## Saccharomyces cerevisiae AIM39 Altered inheritance of mitochondria protein 39, mitochondrial [Q08223]

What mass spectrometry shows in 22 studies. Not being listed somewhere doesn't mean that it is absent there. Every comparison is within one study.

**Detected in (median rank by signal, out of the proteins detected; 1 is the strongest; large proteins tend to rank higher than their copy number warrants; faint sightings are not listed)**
- cultured cells — no. 2000 of 3900 (14 studies, middle half 1900 to 2300)

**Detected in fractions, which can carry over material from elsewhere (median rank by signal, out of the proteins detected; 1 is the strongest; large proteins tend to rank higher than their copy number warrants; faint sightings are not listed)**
- cultured cells, mitochondria — no. 720 of 2600 (3 studies, 360 to 1000)

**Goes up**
- ethanol vs glucose as carbon source, wild type, in Saccharomyces cerevisiae cells: 4.4x (n=4)

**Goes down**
- nitrogen limitation (C/N 30) vs carbon limitation, in Saccharomyces cerevisiae chemostat cultures at dilution rate 0.2 per hour: 1.8x (n=2)
- nitrogen limitation (C/N 50) vs carbon limitation, in Saccharomyces cerevisiae chemostat cultures at dilution rate 0.2 per hour: 2.5x (n=2)
- nitrogen limitation (C/N 115) vs carbon limitation, in Saccharomyces cerevisiae chemostat cultures at dilution rate 0.2 per hour: 2.9x (n=2)
- 2 h recovery vs YPE growth, wild type, in Saccharomyces cerevisiae cells: 1.7x (n=3)

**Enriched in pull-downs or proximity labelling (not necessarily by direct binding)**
- His-Hsc82 pull-down vs untagged strain pull-down, in cobalt-affinity pull-downs from UV-irradiated Saccharomyces cerevisiae W303 cells: 3.8x (n=3)
- His-Hsp90-Bpa pull-down vs untagged strain pull-down, in cobalt-affinity pull-downs from UV-irradiated Saccharomyces cerevisiae W303 cells: 3.5x (n=3)
- Mic60-PA pull-down vs untagged wild-type control, in Protein A affinity purifications from Saccharomyces cerevisiae mitochondria: 9.6x (n=4)
- Psd1-His vs untagged wild type, in Psd1-His containing complexes from mitochondria of Saccharomyces cerevisiae: 9.1x (n=4)
- intermembrane space APEX vs no APEX, wild type, in streptavidin pull-downs of biotinylated proteins from isolated mitochondria of Saccharomyces cerevisiae: 19x (n=4)